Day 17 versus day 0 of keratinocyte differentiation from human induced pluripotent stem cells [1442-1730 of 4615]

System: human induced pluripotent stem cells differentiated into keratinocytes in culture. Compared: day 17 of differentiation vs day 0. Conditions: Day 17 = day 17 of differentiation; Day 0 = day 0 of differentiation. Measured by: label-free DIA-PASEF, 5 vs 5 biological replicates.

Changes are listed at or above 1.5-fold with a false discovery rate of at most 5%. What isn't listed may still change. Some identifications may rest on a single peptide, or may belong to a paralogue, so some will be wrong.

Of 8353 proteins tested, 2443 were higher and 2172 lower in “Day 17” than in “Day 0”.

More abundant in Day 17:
• HSD17B8 (3R)-3-hydroxyacyl-CoA dehydrogenase | 3.3x
• ITPKC Inositol-trisphosphate 3-kinase C | 3.3x
• ARL8A ADP-ribosylation factor-like protein 8A | 3.2x
• ACADVL Very long-chain specific acyl-CoA dehydrogenase, mitochondrial | 3.2x
• PDE4DIP Myomegalin | 3.2x
• BICD2 Protein bicaudal D homolog 2 | 3.2x
• YIPF5 Protein YIPF5 | 3.2x
• TIMP3 Metalloproteinase inhibitor 3 | 3.2x
• PSMB8 Proteasome subunit beta type-8 | 3.2x
• CHKB Choline/ethanolamine kinase | 3.2x
• ARPC5 Actin-related protein 2/3 complex subunit 5 | 3.2x
• GAB1 GRB2-associated-binding protein 1 | 3.2x
• CNTN1 Contactin-1 | 3.2x
• RAB12 Ras-related protein Rab-12 | 3.2x
• LMO7 LIM domain only protein 7 | 3.2x
• SLC35E1 Solute carrier family 35 member E1 | 3.2x
• KCT2 Keratinocyte-associated transmembrane protein 2 | 3.2x
• ISYNA1 Inositol-3-phosphate synthase 1 | 3.2x
• TBC1D10A TBC1 domain family member 10A | 3.2x
• HEBP2 Heme-binding protein 2 | 3.2x
• FYCO1 FYVE and coiled-coil domain-containing protein 1 | 3.2x
• SLC30A1 Proton-coupled zinc antiporter SLC30A1 | 3.2x
• CNKSR1 Connector enhancer of kinase suppressor of ras 1 | 3.2x
• TANC1 Protein TANC1 | 3.2x
• SLC67A1 Solute carrier family 67 member A1 | 3.2x
• UVRAG UV radiation resistance-associated gene protein | 3.2x
• SLC1A4 Neutral amino acid transporter A | 3.2x
• TMEM102 Transmembrane protein 102 | 3.2x
• FMR1 Fragile X messenger ribonucleoprotein 1 | 3.2x
• STEAP3 Metalloreductase STEAP3 | 3.2x
• ANKRD52 Serine/threonine-protein phosphatase 6 regulatory ankyrin repeat subunit C | 3.2x
• PPM1H Protein phosphatase 1H | 3.2x
• NIT2 Omega-amidase NIT2 | 3.2x
• CMTM6 CKLF-like MARVEL transmembrane domain-containing protein 6 | 3.2x
• ZBTB7B Zinc finger and BTB domain-containing protein 7B | 3.2x
• ATOX1 Copper transport protein ATOX1 | 3.2x
• ERAP1 Endoplasmic reticulum aminopeptidase 1 | 3.2x
• SHTN1 Shootin-1 | 3.2x
• RASSF4 Ras association domain-containing protein 4 | 3.2x
• CEMIP2 Cell surface hyaluronidase CEMIP2 | 3.2x
• CBR4 3-oxoacyl-[acyl-carrier-protein] reductase | 3.2x
• PBX1 Pre-B-cell leukemia transcription factor 1 | 3.2x
• KHDRBS2 KH domain-containing, RNA-binding, signal transduction-associated protein 2 | 3.2x
• OSTF1 Osteoclast-stimulating factor 1 | 3.2x
• NDRG2 Protein NDRG2 | 3.2x
• LGALS8 Galectin-8 | 3.1x
• TMC4 Voltage-gated chloride channel TMC4 | 3.1x
• TGFBI Transforming growth factor-beta-induced protein ig-h3 | 3.1x
• CYP27A1 Sterol 26-hydroxylase, mitochondrial | 3.1x
• HADHB Trifunctional enzyme subunit beta, mitochondrial | 3.1x
• EFNB1 Ephrin-B1 | 3.1x
• GLB1 Beta-galactosidase | 3.1x
• TXNRD2 Thioredoxin reductase 2, mitochondrial | 3.1x
• KANK4 KN motif and ankyrin repeat domain-containing protein 4 | 3.1x
• SOAT1 Sterol O-acyltransferase 1 | 3.1x
• ATP2B1 Plasma membrane calcium-transporting ATPase 1 | 3.1x
• ARL15 ADP-ribosylation factor-like protein 15 | 3.1x
• MPC2 Mitochondrial pyruvate carrier 2 | 3.1x
• DNASE1 Deoxyribonuclease-1 | 3.1x
• CDC6 Cell division control protein 6 homolog | 3.1x
• LMF2 Lipase maturation factor 2 | 3.1x
• TOLLIP Toll-interacting protein | 3.1x
• PCYOX1 Prenylcysteine oxidase 1 | 3.1x
• RHPN2 Rhophilin-2 | 3.1x
• QPRT Nicotinate-nucleotide pyrophosphorylase [carboxylating] | 3.1x
• ABCD1 ATP-binding cassette sub-family D member 1 | 3.1x
• PFKFB4 6-phosphofructo-2-kinase/fructose-2,6-bisphosphatase 4 | 3.1x
• SSH3 Protein phosphatase Slingshot homolog 3 | 3.1x
• CRISPLD1 Cysteine-rich secretory protein LCCL domain-containing 1 | 3.1x
• PPP2R5B Serine/threonine-protein phosphatase 2A 56 kDa regulatory subunit beta isoform | 3.1x
• ABHD11 sn-1-specific diacylglycerol lipase ABHD11 | 3.1x
• ALCAM CD166 antigen | 3.1x
• TAX1BP3 Tax1-binding protein 3 | 3.1x
• CHMP3 Charged multivesicular body protein 3 | 3.1x
• HTRA2 Serine protease HTRA2, mitochondrial | 3.1x
• TST Thiosulfate sulfurtransferase | 3.1x
• HECA Headcase protein homolog | 3.1x
• ME1 NADP-dependent malic enzyme | 3.1x
• FBXW8 F-box/WD repeat-containing protein 8 | 3.1x
• STMN3 Stathmin-3 | 3.1x
• PLEKHF2 Pleckstrin homology domain-containing family F member 2 | 3.1x
• SLC35A2 UDP-galactose translocator | 3.1x
• MEAK7 MTOR-associated protein MEAK7 | 3x
• SCAMP2 Secretory carrier-associated membrane protein 2 | 3x
• MOB3A MOB kinase activator 3A | 3x
• NHSL3 NHS-like protein 3 | 3x
• SLC9A1 Sodium/hydrogen exchanger 1 | 3x
• MTRES1 Mitochondrial transcription rescue factor 1 | 3x
• CKAP4 Cytoskeleton-associated protein 4 | 3x
• SH3BP1 SH3 domain-binding protein 1 | 3x
• PLS3 Plastin-3 | 3x
• GUK1 Guanylate kinase | 3x
• Q6ZSR9 Uncharacterized protein FLJ45252 | 3x
• MPC1 Mitochondrial pyruvate carrier 1 | 3x
• MAOA Amine oxidase [flavin-containing] A | 3x
• PEA15 Astrocytic phosphoprotein PEA-15 | 3x
• CCDC186 Coiled-coil domain-containing protein 186 | 3x
• RGS12 Regulator of G-protein signaling 12 | 3x
• GBE1 1,4-alpha-glucan-branching enzyme | 3x
• MACROH2A2 Core histone macro-H2A.2 | 3x
• ACTR1B Beta-centractin | 3x
• P3H4 Endoplasmic reticulum protein SC65 | 3x
• TAGLN Transgelin | 3x
• PIK3R1 Phosphatidylinositol 3-kinase regulatory subunit alpha | 3x
• GAMT Guanidinoacetate N-methyltransferase | 3x
• PDP1 [Pyruvate dehydrogenase [acetyl-transferring]]-phosphatase 1, mitochondrial | 3x
• EVI5L EVI5-like protein | 3x
• MCCC1 Methylcrotonoyl-CoA carboxylase subunit alpha, mitochondrial | 3x
• RAB2A Ras-related protein Rab-2A | 3x
• HECTD4 Probable E3 ubiquitin-protein ligase HECTD4 | 3x
• TSPO Translocator protein | 3x
• CLMN Calmin | 3x
• GAA Lysosomal alpha-glucosidase | 3x
• TPD52L1 Tumor protein D53 | 3x
• JUP Junction plakoglobin | 3x
• ARF6 ADP-ribosylation factor 6 | 3x
• PTMS Parathymosin | 3x
• H1-0 Histone H1.0 | 3x
• SH3BGRL2 SH3 domain-binding glutamic acid-rich-like protein 2 | 2.9x
• EFR3A Protein EFR3 homolog A | 2.9x
• ERO1A ERO1-like protein alpha | 2.9x
• ERGIC3 Endoplasmic reticulum-Golgi intermediate compartment protein 3 | 2.9x
• FAN1 Fanconi-associated nuclease 1 | 2.9x
• RAP2C Ras-related protein Rap-2c | 2.9x
• ARL4C ADP-ribosylation factor-like protein 4C | 2.9x
• FARP1 FERM, ARHGEF and pleckstrin domain-containing protein 1 | 2.9x
• LPGAT1 Acyl-CoA:lysophosphatidylglycerol acyltransferase 1 | 2.9x
• CRYL1 Lambda-crystallin homolog | 2.9x
• RGS10 Regulator of G-protein signaling 10 | 2.9x
• SLC25A35 Solute carrier family 25 member 35 | 2.9x
• SELENOO Protein adenylyltransferase SelO, mitochondrial | 2.9x
• GDAP2 Ganglioside-induced differentiation-associated protein 2 | 2.9x
• PIP4K2A Phosphatidylinositol 5-phosphate 4-kinase type-2 alpha | 2.9x
• SLC11A2 Natural resistance-associated macrophage protein 2 | 2.9x
• ITPR2 Inositol 1,4,5-trisphosphate-gated calcium channel ITPR2 | 2.9x
• S100A9 Protein S100-A9 | 2.9x
• ZDHHC5 Palmitoyltransferase ZDHHC5 | 2.9x
• WWC3 Protein WWC3 | 2.9x
• GALK2 N-acetylgalactosamine kinase | 2.9x
• ZDHHC21 Palmitoyltransferase ZDHHC21 | 2.9x
• RHOD Rho-related GTP-binding protein RhoD | 2.9x
• AFAP1L2 Actin filament-associated protein 1-like 2 | 2.9x
• GNPDA2 Glucosamine-6-phosphate deaminase 2 | 2.9x
• TMEM179B Transmembrane protein 179B | 2.9x
• FAHD1 Oxaloacetate tautomerase FAHD1, mitochondrial | 2.9x

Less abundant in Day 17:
• NVL Nuclear valosin-containing protein-like | 2.8x
• ZC3H3 Zinc finger CCCH domain-containing protein 3 | 2.8x
• GPRC5B G-protein coupled receptor family C group 5 member B | 2.8x
• DNAJC2 DnaJ homolog subfamily C member 2 | 2.8x
• DNAAF2 Protein kintoun | 2.8x
• IFT122 Intraflagellar transport protein 122 homolog | 2.8x
• EMG1 Ribosomal RNA small subunit methyltransferase NEP1 | 2.8x
• SOX13 Transcription factor SOX-13 | 2.8x
• MZT2B/MZT2A Mitotic-spindle organizing protein 2B | 2.8x
• NCAPG2 Condensin-2 complex subunit G2 | 2.8x
• DSCC1 Sister chromatid cohesion protein DCC1 | 2.8x
• MMADHC Cobalamin trafficking protein CblD | 2.8x
• TSPYL2 Testis-specific Y-encoded-like protein 2 | 2.8x
• ZNF462 Zinc finger protein 462 | 2.8x
• NLE1 Notchless protein homolog 1 | 2.8x
• PLCXD1 PI-PLC X domain-containing protein 1 | 2.8x
• PFAS Phosphoribosylformylglycinamidine synthase | 2.8x
• PARP2 Poly [ADP-ribose] polymerase 2 | 2.8x
• FASTKD3 FAST kinase domain-containing protein 3, mitochondrial | 2.8x
• ASNS Asparagine synthetase [glutamine-hydrolyzing] | 2.8x
• MMP15 Matrix metalloproteinase-15 | 2.8x
• RFC5 Replication factor C subunit 5 | 2.8x
• BMS1 Ribosome biogenesis protein BMS1 homolog | 2.8x
• BRMS1 Breast cancer metastasis-suppressor 1 | 2.8x
• UPF3B Regulator of nonsense transcripts 3B | 2.8x
• MPHOSPH6 M-phase phosphoprotein 6 | 2.7x
• CCDC71L Coiled-coil domain-containing protein 71L | 2.7x
• NOS1AP Carboxyl-terminal PDZ ligand of neuronal nitric oxide synthase protein | 2.7x
• MAP7D3 MAP7 domain-containing protein 3 | 2.7x
• FABP7 Fatty acid-binding protein, brain | 2.7x
• SMARCAD1 SWI/SNF-related matrix-associated actin-dependent regulator of chromatin subfamily A containing DEAD/H box 1 | 2.7x
• CFAP298 Cilia- and flagella-associated protein 298 | 2.7x
• POLD1 DNA polymerase delta catalytic subunit | 2.7x
• FASTKD2 FAST kinase domain-containing protein 2, mitochondrial | 2.7x
• KIAA1143 Uncharacterized protein KIAA1143 | 2.7x
• GDAP1 Ganglioside-induced differentiation-associated protein 1 | 2.7x
• TTI1 TELO2-interacting protein 1 homolog | 2.7x
• NDC80 Kinetochore protein NDC80 homolog | 2.7x
• KIF1A Kinesin-like protein KIF1A | 2.7x
• SUV39H1 Histone-lysine N-methyltransferase SUV39H1 | 2.7x
• RCL1 RNA 3'-terminal phosphate cyclase-like protein | 2.7x
• UTP11 Probable U3 small nucleolar RNA-associated protein 11 | 2.7x
• DDX5 Probable ATP-dependent RNA helicase DDX5 | 2.7x
• ADAT2 tRNA-specific adenosine deaminase 2 | 2.7x
• ZMYM3 Zinc finger MYM-type protein 3 | 2.7x
• COX16 Cytochrome c oxidase assembly protein COX16 homolog, mitochondrial | 2.7x
• FOXN3 Forkhead box protein N3 | 2.7x
• RCHY1 RING finger and CHY zinc finger domain-containing protein 1 | 2.7x
• HLA-A HLA class I histocompatibility antigen, A alpha chain | 2.7x
• MPHOSPH10 U3 small nucleolar ribonucleoprotein protein MPP10 | 2.7x
• NOL6 Nucleolar protein 6 | 2.7x
• RNF2 E3 ubiquitin-protein ligase RING2 | 2.7x
• CDKAL1 Threonylcarbamoyladenosine tRNA methylthiotransferase | 2.7x
• RRP12 RRP12-like protein | 2.7x
• NSD1 Histone-lysine N-methyltransferase, H3 lysine-36 specific | 2.7x
• PHIP PH-interacting protein | 2.7x
• KIF5C Kinesin heavy chain isoform 5C | 2.7x
• BPTF Nucleosome-remodeling factor subunit BPTF | 2.7x
• CHTF18 Chromosome transmission fidelity protein 18 homolog | 2.7x
• SEPTIN3 Neuronal-specific septin-3 | 2.7x
• POLD3 DNA polymerase delta subunit 3 | 2.7x
• RAB39A Ras-related protein Rab-39A | 2.7x
• GNAO1 Guanine nucleotide-binding protein G(o) subunit alpha | 2.7x
• OSBPL10 Oxysterol-binding protein-related protein 10 | 2.7x
• WDR75 WD repeat-containing protein 75 | 2.7x
• AATF Protein AATF | 2.7x
• TELO2 Telomere length regulation protein TEL2 homolog | 2.7x
• TAF1C TATA box-binding protein-associated factor RNA polymerase I subunit C | 2.7x
• RPF1 Ribosome production factor 1 | 2.7x
• MIIP Migration and invasion-inhibitory protein | 2.7x
• SEPHS1 Selenide, water dikinase 1 | 2.7x
• MTA3 Metastasis-associated protein MTA3 | 2.7x
• IPO4 Importin-4 | 2.7x
• MBD4 Methyl-CpG-binding domain protein 4 | 2.7x
• YTHDF2 YTH domain-containing family protein 2 | 2.7x
• TRIM24 Transcription intermediary factor 1-alpha | 2.7x
• FCF1 rRNA-processing protein FCF1 homolog | 2.7x
• FTSJ3 pre-rRNA 2'-O-ribose RNA methyltransferase FTSJ3 | 2.7x
• ZFAND5 AN1-type zinc finger protein 5 | 2.7x
• C5orf22 UPF0489 protein C5orf22 | 2.6x
• NAA40 N-alpha-acetyltransferase 40 | 2.6x
• PCGF1 Polycomb group RING finger protein 1 | 2.6x
• POLDIP3 Polymerase delta-interacting protein 3 | 2.6x
• ZNF280C Zinc finger protein 280C | 2.6x
• METTL13 eEF1A lysine and N-terminal methyltransferase | 2.6x
• DTNA Dystrobrevin alpha | 2.6x
• AARSD1 Alanyl-tRNA editing protein Aarsd1 | 2.6x
• SPOUT1 28S rRNA (uridine-N(3))-methyltransferase | 2.6x
• CDK18 Cyclin-dependent kinase 18 | 2.6x
• C1D Nuclear nucleic acid-binding protein C1D | 2.6x
• ARMC5 Armadillo repeat-containing protein 5 | 2.6x
• PAK1IP1 p21-activated protein kinase-interacting protein 1 | 2.6x
• NEK4 Serine/threonine-protein kinase Nek4 | 2.6x
• EZH2 Histone-lysine N-methyltransferase EZH2 | 2.6x
• NQO2 Ribosyldihydronicotinamide dehydrogenase [quinone] | 2.6x
• PAPOLG Poly(A) polymerase gamma | 2.6x
• RFC2 Replication factor C subunit 2 | 2.6x
• NEPRO Nucleolus and neural progenitor protein | 2.6x
• CCDC59 Thyroid transcription factor 1-associated protein 26 | 2.6x
• DDX54 ATP-dependent RNA helicase DDX54 | 2.6x
• FEM1A Protein fem-1 homolog A | 2.6x
• ARMC6 Armadillo repeat-containing protein 6 | 2.6x
• VRK1 Serine/threonine-protein kinase VRK1 | 2.6x
• H1-1 Histone H1.1 | 2.6x
• TRIM27 Zinc finger protein RFP | 2.6x
• GIGYF1 GRB10-interacting GYF protein 1 | 2.6x
• DDX56 Probable ATP-dependent RNA helicase DDX56 | 2.6x
• SIX5 Homeobox protein SIX5 | 2.6x
• AFF1 AF4/FMR2 family member 1 | 2.6x
• DTWD1 tRNA-uridine aminocarboxypropyltransferase 1 | 2.6x
• RBM28 RNA-binding protein 28 | 2.6x
• NEO1 Neogenin | 2.6x
• ELOA Elongin-A | 2.6x
• STAT5B Signal transducer and activator of transcription 5B | 2.6x
• ACAD8 Isobutyryl-CoA dehydrogenase, mitochondrial | 2.6x
• ZBTB24 Zinc finger and BTB domain-containing protein 24 | 2.6x
• FPGS Folylpolyglutamate synthase, mitochondrial | 2.6x
• TSPYL1 Testis-specific Y-encoded-like protein 1 | 2.6x
• CENPK Centromere protein K | 2.6x
• CTNNAL1 Alpha-catulin | 2.6x
• STRBP Spermatid perinuclear RNA-binding protein | 2.6x
• CTDSPL2 CTD small phosphatase-like protein 2 | 2.6x
• FBXL6 F-box/LRR-repeat protein 6 | 2.6x
• MTO1 5-taurinomethyluridine-[tRNA] synthase subunit MTO1, mitochondrial | 2.6x
• NPM1 Nucleophosmin | 2.6x
• TTC4 Tetratricopeptide repeat protein 4 | 2.6x
• SEMA4B Semaphorin-4B | 2.6x
• BUD23 18S rRNA (guanine-N(7))-methyltransferase | 2.6x
• KLHL12 Kelch-like protein 12 | 2.6x
• DPH2 2-(3-amino-3-carboxypropyl)histidine synthase subunit 2 | 2.6x
• ZNF667 Zinc finger protein 667 | 2.6x
• DHX37 Probable ATP-dependent RNA helicase DHX37 | 2.6x
• CWC27 Spliceosome-associated protein CWC27 homolog | 2.6x
• TRMT1 tRNA (guanine(26)-N(2))-dimethyltransferase | 2.6x
• YBX3 Y-box-binding protein 3 | 2.6x
• RIDA 2-iminobutanoate/2-iminopropanoate deaminase | 2.6x
• LARS1 Leucine--tRNA ligase, cytoplasmic | 2.6x
• ZBTB12 Zinc finger and BTB domain-containing protein 12 | 2.6x
• ASRGL1 Isoaspartyl peptidase/L-asparaginase | 2.6x
• DHX40 Probable ATP-dependent RNA helicase DHX40 | 2.6x
• ELMO1 Engulfment and cell motility protein 1 | 2.6x
• SS18 Protein SSXT | 2.6x
• DESI2 Deubiquitinase DESI2 | 2.6x
• ZBTB48 Zinc finger and BTB domain-containing protein 48 | 2.5x